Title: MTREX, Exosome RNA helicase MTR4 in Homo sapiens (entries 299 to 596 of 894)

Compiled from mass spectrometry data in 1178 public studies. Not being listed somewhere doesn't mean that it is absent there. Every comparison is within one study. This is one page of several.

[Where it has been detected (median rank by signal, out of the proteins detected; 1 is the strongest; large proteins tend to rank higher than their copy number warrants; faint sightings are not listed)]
- PNT1A cells: no. 1100 of 5300 (1 study)
- HPAC cells: no. 1000 of 4300 (2 studies, 660 to 1300)
- U251 cells: no. 1100 of 5400 (3 studies, 1000 to 1500)
- A549-ACE2 cells (Homo sapiens with Severe acute respiratory syndrome-related coronavirus): no. 1200 of 5700 (1 study)
- A375R cells: no. 1200 of 5600 (1 study)
- SW48 cells: no. 890 of 3400 (1 study)
- DLD-1 cells: no. 950 of 3800 (9 studies, middle half 810 to 1300)
- nasal mucosa: no. 970 of 4000 (1 study)
- OCI-AML3 cells: no. 1000 of 4300 (3 studies, 820 to 1400)
- urothelial tumoroids: no. 960 of 3800 (1 study)
- Huh7 cells: no. 1300 of 7200 (11 studies, middle half 970 to 1500)
- HPB-ALL cells: no. 880 of 3200 (1 study)
- iPSC-derived cardiomyocytes: no. 1200 of 6100 (6 studies, 690 to 2900)
- ARPE-19 cells: no. 1300 of 6600 (2 studies, 630 to 1900)
- Ishikawa cells: no. 1100 of 5400 (2 studies, 790 to 1500)
- KARPAS-45 cells: no. 900 of 3400 (1 study)
- lentoid bodies: no. 1500 of 8700 (1 study)
- CD4+CCR6+ T cells: no. 1100 of 5000 (1 study)
- HBEC3-KT cells: no. 1100 of 4600 (1 study)
- HaCaT cells: no. 1100 of 4900 (6 studies, 560 to 1700)
- MM.1S cells: no. 1200 of 5600 (8 studies, middle half 830 to 1900)
- B cells: no. 1100 of 4900 (2 studies, 540 to 1600)
- SeAx cells: no. 930 of 3500 (1 study)
- N/TERT keratinocytes: no. 1100 of 4700 (1 study)
- iPSC-derived astrocytes (Homo sapiens with JC polyomavirus): no. 1400 of 7600 (1 study)
- lung microvascular endothelial cells: no. 1100 of 4600 (1 study)
- BT-474 cells: no. 1200 of 5800 (4 studies, 710 to 1900)
- astrocytes (Homo sapiens with Severe acute respiratory syndrome coronavirus 2): no. 1200 of 5600 (1 study)
- KM12SM cells: no. 1300 of 6700 (1 study)
- fibroblasts (Homo sapiens with Murine respirovirus): no. 1400 of 7300 (1 study)
- LNCaP cells: no. 1200 of 6000 (7 studies, 760 to 1700)
- BT12 cells: no. 780 of 2400 (1 study)
- RD cells (Homo sapiens with Enterovirus A71): no. 820 of 2600 (1 study)
- AC16 cells: no. 1300 of 6500 (2 studies, 1200 to 1400)
- foreskin fibroblasts: no. 1100 of 4900 (2 studies, 810 to 1400)
- chronic lymphocytic leukemia cells: no. 1000 of 3800 (3 studies, 670 to 1300)
- HFF-1 cells (Homo sapiens with Human betaherpesvirus 5): no. 1200 of 5100 (1 study)
- NCH82 cells: no. 830 of 2600 (1 study)
- A431/CCKBR cells: no. 970 of 3500 (1 study)
- prostate cancer organoids: no. 1400 of 7100 (1 study)
- glioma stem cells: no. 1400 of 7000 (3 studies, 970 to 1500)
- WM239A cells: no. 1400 of 7200 (1 study)
- iPSC-derived myoblasts: no. 1200 of 5700 (1 study)
- MOLM-13 cells: no. 1200 of 4800 (4 studies, 820 to 1600)
- DKFZ-BT66 cells: no. 1300 of 5700 (1 study)
- SK-MEL-2 cells: no. 1300 of 6600 (1 study)
- 22Rv1 cells: no. 1200 of 5100 (9 studies, middle half 810 to 1300)
- OE33 cells: no. 1100 of 4600 (2 studies, 970 to 1300)
- cancer-associated fibroblasts: no. 1400 of 6700 (2 studies, 390 to 2300)
- T cells: no. 1000 of 3900 (6 studies, 820 to 2000)
- ALL-SIL cells: no. 960 of 3300 (1 study)
- pericytes: no. 1400 of 6500 (1 study)
- urothelial tumor cells: no. 1000 of 3700 (1 study)
- T47D cells: no. 1100 of 4300 (8 studies, middle half 580 to 1300)
- cholangiocytes: no. 1500 of 7500 (1 study)
- SK-BR-3 cells: no. 1300 of 5600 (3 studies, 540 to 3400)
- H4 cells: no. 1200 of 5100 (1 study)
- AGS cells: no. 1200 of 5300 (3 studies, 1000 to 1400)
- PC-3 and PC-3M cells: no. 870 of 2600 (1 study)
- UPMD2 cells: no. 960 of 3200 (1 study)
- MRC-5 cells: no. 1200 of 4700 (2 studies, 980 to 1400)
- SiHa cells: no. 650 of 1400 (1 study)
- 143B cells: no. 1200 of 4500 (1 study)
- BJ-5ta cells: no. 1400 of 6400 (1 study)
- LNCaP-abl cells: no. 740 of 1900 (1 study)
- enteroids: no. 1400 of 6300 (1 study)
- mesenchymal stem cells: no. 1400 of 6300 (3 studies, 470 to 2300)
- NCI-H1975 cells: no. 1300 of 5500 (2 studies, 1000 to 1500)
- glioblastoma cells: no. 1300 of 5400 (4 studies, 350 to 1900)
- DKFZ-BT40 cells: no. 1300 of 5600 (1 study)
- NUGC cells: no. 830 of 2200 (1 study)
- ventricular zone: no. 880 of 2600 (1 study)
- SNU-387 cells: no. 1400 of 6300 (2 studies, 680 to 2100)
- A431 cells: no. 1400 of 6200 (4 studies, 400 to 1400)
- JHOC-5 cells: no. 1500 of 6900 (2 studies, 1400 to 1600)
- HEK293T cells (Homo sapiens with Severe acute respiratory syndrome coronavirus 2): no. 1300 of 5200 (1 study)
- thymus: no. 980 of 3100 (1 study)
- NCI-H2030 cells: no. 1300 of 5600 (2 studies, 930 to 1700)
- NCI-H292 cells: no. 1400 of 6000 (1 study)
- skin tumor: no. 1400 of 6500 (1 study)
- liver sinusoidal endothelial cells: no. 1500 of 6800 (1 study)
- HSB-2 cells: no. 1000 of 3300 (1 study)
- AML blasts: no. 1400 of 5800 (2 studies, 920 to 1800)
- PEO1 cells: no. 1400 of 6300 (1 study)
- MV4-11 cells: no. 1400 of 6300 (6 studies, 570 to 1800)
- bone marrow stromal stem cells: no. 1100 of 3700 (1 study)
- activated CD4+ T cells: no. 1100 of 3400 (1 study)
- cerebral organoids: no. 1400 of 5700 (8 studies, middle half 1100 to 1700)
- bone marrow plasma cells: no. 1300 of 4900 (2 studies, 890 to 1700)
- HPAF-II cells: no. 1100 of 3800 (2 studies, 1100 to 1200)
- neural progenitor cells: no. 1500 of 6500 (4 studies, 740 to 1500)
- C-33 A cells: no. 670 of 1400 (1 study)
- telencephalic organoids: no. 1400 of 5900 (1 study)
- CD4+ CAR-T cells: no. 1300 of 5100 (1 study)
- colon cancer cells: no. 1400 of 6100 (1 study)
- colon organoids: no. 1300 of 5400 (2 studies, 1300 to 1400)
- iPSC-derived retinal pigment epithelium: no. 1600 of 7600 (1 study)
- NCI-H1650 cells: no. 1100 of 3300 (1 study)
- ECRF24 cells: no. 1100 of 3300 (1 study)
- HepG2 cells: no. 1400 of 5800 (21 studies, middle half 1000 to 1600)
- melanoma: no. 1600 of 7300 (3 studies, 1500 to 2600)
- astrocytes: no. 1200 of 4000 (3 studies, 980 to 2100)
- valve interstitial cells: no. 1600 of 7600 (1 study)
- pericytes (Homo sapiens with Human immunodeficiency virus 1 with Severe acute respiratory syndrome coronavirus 2): no. 1500 of 6500 (1 study)
- ES-2 cells: no. 1300 of 4800 (1 study)
- peripheral blood leukocytes: no. 1200 of 4100 (1 study)
- ACHN cells: no. 1100 of 3400 (1 study)
- PC-3 cells: no. 1400 of 5800 (10 studies, middle half 1100 to 1700)
- pericytes (Homo sapiens with Severe acute respiratory syndrome coronavirus 2): no. 1500 of 6500 (1 study)
- pancreatic tumor: no. 1700 of 8200 (2 studies, 1100 to 2300)
- RPTEC/TERT1 cells: no. 1100 of 3300 (2 studies, 1000 to 1200)
- VL-17A cells: no. 1500 of 6100 (1 study)
- CD8+ CAR-T cells: no. 1500 of 6400 (1 study)
- KM12C cells: no. 1600 of 6800 (1 study)
- SK-N-BE(2)-C cells: no. 1300 of 4700 (1 study)
- iPSC-derived cardiomyocyte differentiation culture: no. 1300 of 4400 (1 study)
- H1975 cells: no. 1100 of 3000 (1 study)
- iPSC-derived podocytes: no. 1100 of 3400 (1 study)
- HFFF2 cells: no. 1600 of 6700 (1 study)
- HK-2 cells (Homo sapiens with Severe acute respiratory syndrome coronavirus 2): no. 1300 of 4300 (1 study)
- Expi293F cells: no. 1100 of 3400 (1 study)
- NCI-H838 cells: no. 1100 of 3100 (1 study)
- RPE1 cells: no. 1200 of 3800 (4 studies, 860 to 1900)
- pancreatic stellate cells: no. 1300 of 4200 (1 study)
- HEL cells: no. 1400 of 5500 (1 study)
- MO3.13 cells: no. 840 of 1800 (4 studies, 540 to 1200)
- midbrain organoids: no. 1500 of 6300 (1 study)
- cortical plate: no. 990 of 2600 (1 study)
- JSQ-3 cells: no. 1100 of 3300 (1 study)
- OCI cells: no. 1100 of 2900 (1 study)
- trophoblast stem cells: no. 1400 of 5200 (2 studies, 1300 to 1500)
- endothelial cells: no. 1300 of 4300 (1 study)
- SK-N-SH cells (Homo sapiens with Severe acute respiratory syndrome coronavirus 2): no. 1300 of 4600 (1 study)
- colorectal cancer organoids: no. 1600 of 6200 (3 studies, 270 to 1600)
- mobilized peripheral blood CD34+ cells: no. 1800 of 8300 (1 study)
- iPSC-derived dopaminergic neurons: no. 1900 of 8800 (1 study)
- BT-20 cells: no. 1600 of 6000 (2 studies, 540 to 2600)
- MFM223 and MDA-MB-231 cells: no. 1700 of 6900 (1 study)
- SQ20B cells: no. 1100 of 3200 (1 study)
- MCF10A cells: no. 1600 of 6000 (8 studies, middle half 1100 to 1800)
- AML cells: no. 1600 of 5800 (4 studies, 140 to 2000)
- SK-MEL-239 cells: no. 1400 of 4700 (1 study)
- H4 neuroglioma cells: no. 1200 of 3500 (1 study)
- UPMM3 cells: no. 1200 of 3200 (1 study)
- SK-OV-3 cells: no. 1400 of 4400 (4 studies, 1000 to 1800)
- embryo: no. 710 of 1200 (1 study)
- pheochromocytoma cells: no. 1200 of 3600 (1 study)
- SUP-T1 cells: no. 1100 of 2700 (2 studies, 820 to 1300)
- neurons: no. 1600 of 5800 (1 study)
- iPSC-derived endothelial cells: no. 1700 of 6700 (1 study)
- CD3+ T cells: no. 1200 of 3100 (1 study)
- ovarian carcinoma: no. 1400 of 4400 (1 study)
- induced hepatocytes: no. 1600 of 5900 (1 study)
- SCC61 cells: no. 1200 of 3300 (1 study)
- BeWo b30 cells: no. 1300 of 4000 (1 study)
- LPS141 cells: no. 1700 of 6600 (1 study)
- double-positive cells: no. 1600 of 5800 (1 study)
- WM-266-4 cells: no. 1000 of 2500 (1 study)
- neural stem cell spheroids: no. 1100 of 2600 (1 study)
- brain microvascular endothelial cells: no. 1600 of 5300 (3 studies, 1500 to 3000)
- gingival epithelial cells: no. 720 of 1100 (1 study)
- leukemic stem/progenitor cells: no. 1900 of 7800 (1 study)
- dermal lymphatic endothelial cells: no. 1500 of 4600 (1 study)
- pancreas: no. 1700 of 6200 (3 studies, 1500 to 2200)
- HGEK-16 gingival keratinocytes: no. 1200 of 3100 (1 study)
- induced regulatory T cells: no. 1300 of 3500 (1 study)
- HSC-6 cells: no. 1200 of 3200 (1 study)
- blastocyst: no. 1700 of 5800 (1 study)
- BPH1 cells: no. 870 of 1600 (1 study)
- MDA-MB-231 cells: no. 1500 of 4700 (34 studies, middle half 980 to 1800)
- patient-derived tumoroids: no. 1800 of 6600 (1 study)
- HFE cells: no. 900 of 1700 (1 study)
- glioblastoma stem cells: no. 1200 of 2900 (2 studies, 820 to 1600)
- lung adenocarcinoma cells: no. 1900 of 7100 (2 studies, 460 to 3300)
- AMO-1 cells: no. 1400 of 3900 (2 studies, 1300 to 1400)
- kidney cortex: no. 1800 of 6200 (1 study)
- HUVEC: no. 1800 of 6500 (5 studies, 1000 to 2200)
- epidermis: no. 1100 of 2600 (1 study)
- ovarian tumor: no. 1900 of 7300 (3 studies, 1700 to 2700)
- iPSC-derived macrophages: no. 1600 of 5300 (3 studies, 1300 to 2400)
- VCaP cells: no. 1800 of 6300 (2 studies, 770 to 2800)
- kidney tubulointerstitium: no. 1900 of 6800 (1 study)
- SK-HEP-1 cells: no. 1400 of 3600 (1 study)
- HK-2 cells: no. 1500 of 4600 (2 studies, 1300 to 1800)
- SK-N-SH cells: no. 1300 of 3300 (1 study)
- HPDE cells: no. 1100 of 2500 (1 study)
- conventional CD4+ T cells: no. 1200 of 3000 (1 study)
- IMR-32 cells: no. 1300 of 3200 (1 study)
- differentiated neural progenitor cells: no. 1800 of 5900 (1 study)
- transplanted colon organoids: no. 1600 of 4700 (1 study)
- HGEK-16 gingival keratinocytes (Homo sapiens with Aggregatibacter aphrophilus with Aggregatibacter actinomycetemcomitans): no. 1300 of 3300 (1 study)
- keratinocytes: no. 1500 of 4100 (6 studies, 900 to 2600)
- regulatory T cells: no. 1300 of 3100 (1 study)
- NLF cells: no. 1400 of 3600 (1 study)
- induced neurons: no. 1800 of 5900 (5 studies, 1400 to 1900)
- BxPC-3 cells: no. 1400 of 3300 (3 studies, 1000 to 1400)
- epithelial cells: no. 1300 of 2900 (1 study)
- IGROV1 cells: no. 1700 of 5200 (1 study)
- RMG-1 cells: no. 1200 of 2500 (1 study)
- brain endothelial cells: no. 2200 of 8500 (1 study)
- intermediate monocytes: no. 1500 of 4100 (1 study)
- THP-1 macrophages: no. 1600 of 4800 (8 studies, middle half 1500 to 1900)
- LN-18 cells: no. 1100 of 2300 (1 study)
- SUIT-2 cells: no. 1100 of 2300 (2 studies, 1000 to 1300)
- UPMM2 cells: no. 1300 of 3000 (1 study)
- NBL-S cells: no. 1500 of 3900 (1 study)
- Caki-2 cells: no. 1400 of 3300 (1 study)
- ascending colon: no. 1100 of 2300 (1 study)
- metastatic pancreatic ductal adenocarcinoma tumor: no. 2000 of 7000 (1 study)
- HGEK-16 gingival keratinocytes (Homo sapiens with Aggregatibacter aphrophilus): no. 1400 of 3300 (1 study)
- H1944 cells: no. 1200 of 2700 (1 study)
- Caki-1 cells: no. 1300 of 2800 (2 studies)
- pluripotent stem cell-derived neurons: no. 1500 of 4100 (1 study)
- iPSC-derived neurons: no. 2000 of 6800 (6 studies, 560 to 3400)
- epidermal keratinocytes: no. 1400 of 3400 (2 studies, 1300 to 1500)
- SK-N-SH cells (Homo sapiens with West Nile virus): no. 1400 of 3200 (1 study)
- patient-derived glioblastoma cells: no. 1600 of 4100 (1 study)
- exocrine pancreas: no. 1900 of 5800 (2 studies, 1600 to 2100)
- pancreatic duct-like organoids: no. 1600 of 4200 (1 study)
- MNT-1 cells: no. 1900 of 5800 (2 studies, 1100 to 2600)
- PANC-1 and stellate cell co-culture: no. 1200 of 2200 (1 study)
- HFF cells infected with parasites (Toxoplasma gondii with Homo sapiens): no. 1600 of 4000 (1 study)
- low-grade serous ovarian carcinoma cell lines: no. 1800 of 5500 (1 study)
- esophagus: no. 1900 of 5900 (2 studies)
- aortic endothelial cells: no. 2300 of 8600 (1 study)
- NIH:OVCAR-3 cells: no. 1800 of 4900 (1 study)
- SUIT-2.028 cells: no. 1000 of 1700 (1 study)
- SCC-25 cells: no. 1400 of 3300 (1 study)
- prostate tumor orthograft (Homo sapiens with Mus musculus): no. 1400 of 3000 (1 study)
- SK-N-SH cells (Homo sapiens with Japanese encephalitis virus): no. 1400 of 3200 (1 study)
- CD8+ T cell clones: no. 1300 of 2800 (1 study)
- LX-2 cells: no. 2200 of 7300 (2 studies, 2000 to 2400)
- colorectal adenoma: no. 1800 of 5200 (2 studies, 1700 to 2000)
- kidney organoids: no. 1600 of 3800 (2 studies, 1400 to 1700)
- skin-derived mast cells: no. 1600 of 4100 (1 study)
- lung tumor: no. 1800 of 4700 (5 studies, 1500 to 4300)
- cardiac organoids: no. 1800 of 5000 (2 studies, 1400 to 2200)
- HD-MB03 cells: no. 1700 of 4300 (2 studies)
- umbilical vein endothelial cells: no. 1900 of 5600 (4 studies, 980 to 2100)
- iPSC-derived astrocytes: no. 2100 of 6800 (4 studies, 1400 to 2800)
- CD8+ T cells: no. 1400 of 2800 (2 studies, 1200 to 1600)
- cortical organoids: no. 1800 of 4900 (4 studies, 1300 to 2500)
- iPSC-derived cortical neurons: no. 1900 of 5500 (2 studies, 1800 to 2100)
- breast tumor: no. 1800 of 4600 (5 studies, 1500 to 2900)
- trophectoderm stem cells: no. 1400 of 3000 (1 study)
- OVSAHO cells: no. 1800 of 5000 (1 study)
- triple-negative breast cancer cells: no. 1200 of 2300 (1 study)
- organotypic epidermis: no. 2100 of 6700 (1 study)
- IMR-90 cells: no. 2300 of 7500 (1 study)
- podocytes: no. 1400 of 2900 (1 study)
- lung: no. 2200 of 7300 (4 studies, 1100 to 3000)
- MUTZ-3 cells: no. 1700 of 4200 (1 study)
- iPSC-derived midbrain progenitor cells: no. 2200 of 6700 (1 study)
- Capan-2 cells: no. 1300 of 2400 (3 studies, 1100 to 1500)
- SU-DIPGXIII cells: no. 1400 of 2600 (1 study)
- RCC4 cells: no. 2100 of 6300 (1 study)
- granulosa cells: no. 1900 of 5200 (2 studies, 1700 to 2100)
- kidney endothelial cells: no. 2500 of 8500 (1 study)
- C3A cells: no. 1600 of 3400 (1 study)
- limbal epithelial stem cells: no. 1700 of 4100 (1 study)
- breast: no. 2200 of 6600 (2 studies, 1100 to 3300)
- hepatocytes: no. 1900 of 4800 (4 studies, 1500 to 2600)
- frontal lobe: no. 1500 of 2900 (1 study)
- colon: no. 1800 of 4400 (5 studies, 1200 to 2300)
- intestinal epithelial cell monolayers: no. 2000 of 5500 (1 study)
- HGEK-16 gingival keratinocytes (Homo sapiens with Aggregatibacter actinomycetemcomitans): no. 1600 of 3300 (1 study)
- diffuse intrinsic pontine glioma cells: no. 1400 of 2600 (1 study)
- OMM2.5 cells: no. 1600 of 3400 (1 study)
- liver spheroids: no. 2100 of 5900 (1 study)
- PL45 cells: no. 1400 of 2500 (1 study)
- Huh-7 Lunet cells: no. 1400 of 2700 (1 study)
- craniopharyngioma: no. 1700 of 3600 (1 study)
- H226 cells: no. 1600 of 3100 (1 study)
- bone marrow mesenchymal progenitor cells: no. 1600 of 3500 (1 study)
- dermal fibroblasts: no. 2100 of 5800 (7 studies, 1100 to 3800)
- H1688 cells: no. 1300 of 2200 (1 study)
- monocytes: no. 1600 of 3400 (2 studies, 1500 to 1800)
- hCMEC/D3 cells: no. 2100 of 5500 (2 studies, 1700 to 2500)
- kidney tubules: no. 2000 of 5000 (1 study)
- coronary artery endothelial cells: no. 1900 of 4700 (3 studies, 1500 to 3200)
- Hs 766T cells: no. 1500 of 2700 (1 study)
- lung endothelial cells: no. 2600 of 8500 (1 study)
- tonsil: no. 2000 of 5000 (1 study)
- CFPAC-1 cells: no. 1400 of 2300 (1 study)
- bone marrow leukemic blasts: no. 1300 of 2200 (1 study)
- vertebra bone marrow: no. 2100 of 5400 (1 study)
- brainstem organoids: no. 1600 of 3000 (1 study)
- articular chondrocytes: no. 2500 of 7200 (1 study)
- colon mucosa: no. 1800 of 3700 (4 studies, 1600 to 2200)
- pelvis bone marrow: no. 2200 of 5500 (1 study)
- hepatic progenitor cells: no. 1700 of 3400 (1 study)
- QH cells: no. 1800 of 3500 (1 study)
- macrophages: no. 1900 of 3900 (1 study)
- cardiac endothelial cells: no. 2800 of 8400 (1 study)
- hepatic stellate cells: no. 2400 of 6400 (1 study)
- soleus muscle: no. 2100 of 4700 (2 studies, 1900 to 2200)
- stem cell-derived cardiomyocyte aggregates: no. 1900 of 4000 (1 study)
- nasal epithelium ALI culture: no. 2000 of 4300 (1 study)